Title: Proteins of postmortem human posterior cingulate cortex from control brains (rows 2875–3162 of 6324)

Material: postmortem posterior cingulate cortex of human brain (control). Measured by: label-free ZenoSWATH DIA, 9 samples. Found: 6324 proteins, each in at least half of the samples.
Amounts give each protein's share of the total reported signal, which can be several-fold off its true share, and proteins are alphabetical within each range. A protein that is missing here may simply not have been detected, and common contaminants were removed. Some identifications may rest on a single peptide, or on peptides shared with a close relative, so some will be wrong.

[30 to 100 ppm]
gene,description
AARS2,"Alanine--tRNA ligase, mitochondrial"
ACSBG1,Long-chain-fatty-acid--CoA ligase ACSBG1
ADCY1,Adenylate cyclase type 1
ADGRL3,Adhesion G protein-coupled receptor L3
AGPS,"Alkyldihydroxyacetonephosphate synthase, peroxisomal"
AIFM3,Apoptosis-inducing factor 3
ALDH1B1,"Aldehyde dehydrogenase X, mitochondrial"
ANO10,Anoctamin-10
AOC3,Amine oxidase [copper-containing] 3
AP3S2,AP-3 complex subunit sigma-2
ARFGEF3,Brefeldin A-inhibited guanine nucleotide-exchange protein 3
ARMCX3,Armadillo repeat-containing X-linked protein 3
ARPC5,Actin-related protein 2/3 complex subunit 5
BROX,BRO1 domain-containing protein BROX
C19orf12,Protein C19orf12
C2CD2,C2 domain-containing protein 2
CACNA1B,Voltage-dependent N-type calcium channel subunit alpha-1B
CACNA1E,Voltage-dependent R-type calcium channel subunit alpha-1E
CACNB4,Voltage-dependent L-type calcium channel subunit beta-4
CAVIN2,Caveolae-associated protein 2
CCDC47,PAT complex subunit CCDC47
CCDC88A,Girdin
CCDC90B,"Coiled-coil domain-containing protein 90B, mitochondrial"
CDC42BPA,Serine/threonine-protein kinase MRCK alpha
CDKL5,Cyclin-dependent kinase-like 5
CKM,Creatine kinase M-type
CNK3/IPCEF1,CNK3/IPCEF1 fusion protein
CNTNAP5,Contactin-associated protein-like 5
COG8,Conserved oligomeric Golgi complex subunit 8
COL14A1,Collagen alpha-1(XIV) chain
COMTD1,Catechol O-methyltransferase domain-containing protein 1
COQ10B,"Coenzyme Q-binding protein COQ10 homolog B, mitochondrial"
COX7A1,"Cytochrome c oxidase subunit 7A1, mitochondrial"
CPNE7,Copine-7
CRK,Adapter molecule crk
CRYZL1,Quinone oxidoreductase-like protein 1
CTH,Cystathionine gamma-lyase
CYP46A1,Cholesterol 24-hydroxylase
DDX46,Probable ATP-dependent RNA helicase DDX46
DERL1,Derlin-1
DGKE,Diacylglycerol kinase epsilon
DGKZ,Diacylglycerol kinase zeta
DGUOK,"Deoxyguanosine kinase, mitochondrial"
DHRS11,Dehydrogenase/reductase SDR family member 11
DRG1,Developmentally-regulated GTP-binding protein 1
DUSP23,Dual specificity protein phosphatase 23
EFR3A,Protein EFR3 homolog A
ELAVL3,ELAV-like protein 3
EMC4,ER membrane protein complex subunit 4
EMC7,Endoplasmic reticulum membrane protein complex subunit 7
EMC8,ER membrane protein complex subunit 8
EPHX4,Epoxide hydrolase 4
FADS2,Acyl-CoA 6-desaturase
FAM171A2,Protein FAM171A2
FAM177A1,Protein FAM177A1
FTO,Alpha-ketoglutarate-dependent dioxygenase FTO
GAA,Lysosomal alpha-glucosidase
GABRA3,Gamma-aminobutyric acid receptor subunit alpha-3
GABRB1,Gamma-aminobutyric acid receptor subunit beta-1
GALK1,Galactokinase
GALM,Galactose mutarotase
GSPT2,Eukaryotic peptide chain release factor GTP-binding subunit ERF3B
GTF2I,General transcription factor II-I
HAX1,HCLS1-associated protein X-1
HBS1L,HBS1-like protein
HDAC2,Histone deacetylase 2
HID1,Protein HID1
IBA57,"Iron-sulfur cluster assembly factor IBA57, mitochondrial"
IGLL5,Immunoglobulin lambda-like polypeptide 5
ISCA2,"Iron-sulfur cluster assembly 2 homolog, mitochondrial"
ITGAE,Integrin alpha-E
KATNB1,Katanin p80 WD40 repeat-containing subunit B1
KCNQ2,Potassium voltage-gated channel subfamily KQT member 2
KIF3B,Kinesin-like protein KIF3B
KIF9,Kinesin-like protein KIF9
LIMK1,LIM domain kinase 1
LIPA,Lysosomal acid lipase/cholesteryl ester hydrolase
LPCAT1,Lysophosphatidylcholine acyltransferase 1
LRRC4B,Leucine-rich repeat-containing protein 4B
LRRTM2,Leucine-rich repeat transmembrane neuronal protein 2
MAGOH/MAGOHB,Protein mago nashi homolog
MAP1LC3A,Microtubule-associated protein 1 light chain 3 alpha
MDP1,Magnesium-dependent phosphatase 1
MICAL3,[F-actin]-monooxygenase MICAL3
MOB4,MOB-like protein phocein
MTARC1,Mitochondrial amidoxime-reducing component 1
MTOR,Serine/threonine-protein kinase mTOR
NARS2,Asparaginyl-tRNA synthetase
NBEA,Neurobeachin
NCOR1,Nuclear receptor corepressor 1
NEU3,Sialidase-3
NFU1,"NFU1 iron-sulfur cluster scaffold homolog, mitochondrial"
NLGN2,Neuroligin-2
NOVA2,RNA-binding protein Nova-2
NTRK3,NT-3 growth factor receptor
PCK2,"Phosphoenolpyruvate carboxykinase [GTP], mitochondrial"
PFAS,Phosphoribosylformylglycinamidine synthase
PIGS,GPI-anchor transamidase component PIGS
PIGT,GPI-anchor transamidase component PIGT
PLIN3,Perilipin-3
PLXNA2,Plexin-A2
POLDIP2,Polymerase delta-interacting protein 2
PPM1K,Protein phosphatase Mn(2+)-dependent 1K
PPP2R5C,Serine/threonine-protein phosphatase 2A 56 kDa regulatory subunit gamma isoform
PRMT8,Protein arginine N-methyltransferase 8
PXK,PX domain-containing protein kinase-like protein
RALGAPA1,Ral GTPase-activating protein subunit alpha-1
RASA1,Ras GTPase-activating protein 1
RBM39,RNA-binding protein 39
RECQL,ATP-dependent DNA helicase Q1
RNF170,E3 ubiquitin-protein ligase RNF170
RPA3,Replication protein A 14 kDa subunit
RPL17,Large ribosomal subunit protein uL22
SART3,"Spliceosome associated factor 3, U4/U6 recycling protein"
SCD5,Stearoyl-CoA desaturase 5
SCFD1,Sec1 family domain-containing protein 1
SERPINF1,Pigment epithelium-derived factor
SH3BGRL,Adapter SH3BGRL
SH3KBP1,SH3 domain-containing kinase-binding protein 1
SIGMAR1,Sigma non-opioid intracellular receptor 1
SKIC2,Superkiller complex protein 2
SLC17A6,Vesicular glutamate transporter 2
SLC25A20,Mitochondrial carnitine/acylcarnitine carrier protein
SLIRP,"SRA stem-loop-interacting RNA-binding protein, mitochondrial"
SMIM20,Small integral membrane protein 20
SPCS3,Signal peptidase complex subunit 3
SPOCK2,Testican-2
STRN3,Striatin-3
SYNGR2,Synaptogyrin-2
TAMM41,"Phosphatidate cytidylyltransferase, mitochondrial"
TANGO2,Transport and Golgi organization protein 2 homolog
TBC1D13,TBC1 domain family member 13
TCOF1,Treacle protein
TGFBRAP1,Transforming growth factor-beta receptor-associated protein 1
THUMPD1,THUMP domain-containing protein 1
TIMM29,Mitochondrial import inner membrane translocase subunit Tim29
TLE3,Transducin-like enhancer protein 3
TM9SF3,Transmembrane 9 superfamily member 3
TM9SF4,Transmembrane 9 superfamily member 4
TMCO1,Calcium load-activated calcium channel
TMED9,Transmembrane emp24 domain-containing protein 9
TMEM94,Transmembrane protein 94
TMEM97,Sigma intracellular receptor 2
TOMM40L,Mitochondrial import receptor subunit TOM40B
TRAPPC12,Trafficking protein particle complex subunit 12
TRAPPC2L,Trafficking protein particle complex subunit 2-like protein
TRMT10C,tRNA methyltransferase 10 homolog C
UBL4A,Ubiquitin-like protein 4A
UQCC1,Ubiquinol-cytochrome c reductase complex assembly factor 1
VAMP5,Vesicle-associated membrane protein 5
VKORC1L1,Vitamin K epoxide reductase complex subunit 1-like protein 1
VWA8,von Willebrand factor A domain-containing protein 8
WASHC4,WASH complex subunit 4
WDR45,WD repeat domain phosphoinositide-interacting protein 4
ZMPSTE24,CAAX prenyl protease 1 homolog

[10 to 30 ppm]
symbol,protein
ABCF2,ATP-binding cassette sub-family F member 2
ACP2,Lysosomal acid phosphatase
ADRM1,Proteasomal ubiquitin receptor ADRM1
AKR1B10,Aldo-keto reductase family 1 member B10
AP3B1,AP-3 complex subunit beta-1
APIP,Methylthioribulose-1-phosphate dehydratase
APLP1,Amyloid beta precursor like protein 1
APPL2,DCC-interacting protein 13-beta
ARL6,ADP-ribosylation factor-like protein 6
ARMC8,Armadillo repeat-containing protein 8
ARSB,Arylsulfatase B
ATG2B,Autophagy-related protein 2 homolog B
BCAT2,"Branched-chain-amino-acid aminotransferase, mitochondrial"
BRSK2,Serine/threonine-protein kinase BRSK2
C1QB,Complement C1q subcomponent subunit B
C2CD4C,C2 calcium-dependent domain-containing protein 4C
C6orf136,Uncharacterized protein C6orf136
CACNG2,Voltage-dependent calcium channel gamma-2 subunit
CAND2,Cullin-associated NEDD8-dissociated protein 2
CDH10,Cadherin-10
CDH11,Cadherin-11
CELF5,CUGBP Elav-like family member 5
CHP1,Calcineurin B homologous protein 1
CLEC2L,C-type lectin domain family 2 member L
CLPP,"ATP-dependent Clp protease proteolytic subunit, mitochondrial"
CNPY3,Protein canopy homolog 3
COMMD9,COMM domain-containing protein 9
COPE,Coatomer subunit epsilon
CORO7,Coronin-7
CPSF6,Cleavage and polyadenylation specificity factor subunit 6
CSNK1A1,Casein kinase I isoform alpha
CUL4A,Cullin-4A
CYB5A,Cytochrome b5
CYP4X1,Cytochrome P450 4X1
DCX,Neuronal migration protein doublecortin
DDI2,Protein DDI1 homolog 2
DGKQ,Diacylglycerol kinase theta
DMTN,Dematin
DOCK4,Dedicator of cytokinesis protein 4
DRG2,Developmentally-regulated GTP-binding protein 2
EFEMP1,EGF-containing fibulin-like extracellular matrix protein 1
EHD4,EH domain-containing protein 4
EIF4H,Eukaryotic translation initiation factor 4H
EML4,Echinoderm microtubule-associated protein-like 4
EML5,Echinoderm microtubule-associated protein-like 5
ENAH,Protein enabled homolog
ENTPD2,Ectonucleoside triphosphate diphosphohydrolase 2
EPHB6,Ephrin type-B receptor 6
ERLEC1,Endoplasmic reticulum lectin 1
ERLIN1,Erlin-1
FAF1,FAS-associated factor 1
FBXO3,F-box only protein 3
FOLR2,Folate receptor beta
GALC,Galactocerebrosidase
GALE,UDP-glucose 4-epimerase
GC,Vitamin D-binding protein
GET4,Golgi to ER traffic protein 4 homolog
GNA14,Guanine nucleotide-binding protein subunit alpha-14
HECTD4,Probable E3 ubiquitin-protein ligase HECTD4
HNRNPLL,Heterogeneous nuclear ribonucleoprotein L-like
HSPBP1,Hsp70-binding protein 1
IDI1,Isopentenyl-diphosphate Delta-isomerase 1
IGLV1-47,Immunoglobulin lambda variable 1-47
ILK,Scaffold protein ILK
ITM2B,Integral membrane protein 2B
KANK1,KN motif and ankyrin repeat domain-containing protein 1
KIFAP3,Kinesin-associated protein 3
L2HGDH,"L-2-hydroxyglutarate dehydrogenase, mitochondrial"
MAIP1,"m-AAA protease-interacting protein 1, mitochondrial"
MAP2K6,Dual specificity mitogen-activated protein kinase kinase 6
METAP2,Methionine aminopeptidase 2
MGST2,Microsomal glutathione S-transferase 2
MICU3,"Calcium uptake protein 3, mitochondrial"
MOGS,Mannosyl-oligosaccharide glucosidase
MON2,Protein MON2 homolog
MPRIP,Myosin phosphatase Rho-interacting protein
MRPL1,Large ribosomal subunit protein uL1m
MRPL45,Large ribosomal subunit protein mL45
MRPS16,Small ribosomal subunit protein bS16m
MRRF,"Ribosome-recycling factor, mitochondrial"
MTHFD1L,"Monofunctional C1-tetrahydrofolate synthase, mitochondrial"
MTMR10,Myotubularin-related protein 10
MTMR9,Myotubularin-related protein 9
MYG1,MYG1 exonuclease
MYO18B,Unconventional myosin-XVIIIb
NCLN,BOS complex subunit NCLN
NDEL1,Nuclear distribution protein nudE-like 1
NECTIN2,Nectin-2
NMRAL1,NmrA-like family domain-containing protein 1
NOP58,Nucleolar protein 58
NPC2,NPC intracellular cholesterol transporter 2
OSGEP,tRNA N6-adenosine threonylcarbamoyltransferase
PDF,"Peptide deformylase, mitochondrial"
PIK3R4,Phosphoinositide 3-kinase regulatory subunit 4
PLXNB2,Plexin-B2
PLXNC1,Plexin-C1
PPM1E,Protein phosphatase 1E
PTCD3,Small ribosomal subunit protein mS39
PUDP,Pseudouridine-5'-phosphatase
PYGL,"Glycogen phosphorylase, liver form"
RAB30,Ras-related protein Rab-30
RAB6D,Ras-related protein Rab-6D
RASGRP2,RAS guanyl-releasing protein 2
REXO2,"Oligoribonuclease, mitochondrial"
RHOT2,Mitochondrial Rho GTPase 2
RPS21,Small ribosomal subunit protein eS21
RPS28,Small ribosomal subunit protein eS28
S100A8,Protein S100-A8
SCN1A,Sodium channel protein type 1 subunit alpha
SENP8,Sentrin-specific protease 8
SF3B1,Splicing factor 3B subunit 1
SLC16A7,Monocarboxylate transporter 2
SRPRB,Signal recognition particle receptor subunit beta
SRSF11,Serine/arginine-rich splicing factor 11
TAPT1,Transmembrane anterior posterior transformation protein 1 homolog
TERF2IP,Telomeric repeat-binding factor 2-interacting protein 1
TIGAR,"Fructose-2,6-bisphosphatase TIGAR"
TNFRSF6B,Tumor necrosis factor receptor superfamily member 6B
TOM1L1,TOM1-like protein 1
TOP1,DNA topoisomerase 1
TPR,Nucleoprotein TPR
TRAF3,TNF receptor-associated factor 3
TRIM25,E3 ubiquitin/ISG15 ligase TRIM25
TSNAX,Translin-associated protein X
TTC1,Tetratricopeptide repeat protein 1
UBE2E2,Ubiquitin-conjugating enzyme E2 E2
UBE2Q1,Ubiquitin-conjugating enzyme E2 Q1
UMPS,Uridine 5'-monophosphate synthase
UROD,Uroporphyrinogen decarboxylase
VTI1A,Vesicle transport through interaction with t-SNAREs homolog 1A
WASH6P,WAS protein family homolog 6
WDR45B,WD repeat domain phosphoinositide-interacting protein 3
ZYG11B,Protein zyg-11 homolog B